Arabidopsis thaliana At2g01410 NHL domain-containing protein

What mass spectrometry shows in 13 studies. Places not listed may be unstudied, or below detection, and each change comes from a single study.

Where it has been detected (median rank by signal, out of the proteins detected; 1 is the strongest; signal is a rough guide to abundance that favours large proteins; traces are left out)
- seed [#2800 of 7800 (1 study)]
- mature pollen [#2200 of 3700 (1 study)]
- root [#3000 of 6600 (3 studies, 780 to 4100)]
- cultured cells [#2900 of 4700 (2 studies, 1500 to 4300)]
- leaf [#2800 of 4300 (1 study)]
- cell suspension culture [#3100 of 4800 (1 study)]
- whole plant [#3200 of 5100 (2 studies, 2100 to 4200)]

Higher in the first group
- pNHP1 line vs wild type, in leaves of 28-day-old Arabidopsis thaliana plants: quantified only in pNHP1 (n=3)
- pNHP2 line vs wild type, in leaves of 28-day-old Arabidopsis thaliana plants: quantified only in pNHP2 (n=3)
- Cvi-0 vs Col-0, imbibed seeds, monosomal fraction, in seeds of Arabidopsis thaliana accession Cvi-0 vs seeds of Arabidopsis thaliana accession Col-0: 1.9× (n=3)
- nitrogen starvation vs control with nitrogen, in Arabidopsis thaliana Col-0 plants: 2.3× (n=4)
- nitrogen starvation vs control with nitrogen, in atg5 knockout, in Arabidopsis thaliana plants: 1.5× (n=4)

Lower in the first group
- imbibed (48 h) vs after-ripened seeds, monosomal fraction, in seeds of Arabidopsis thaliana accession Col-0: 2.9× (n=3)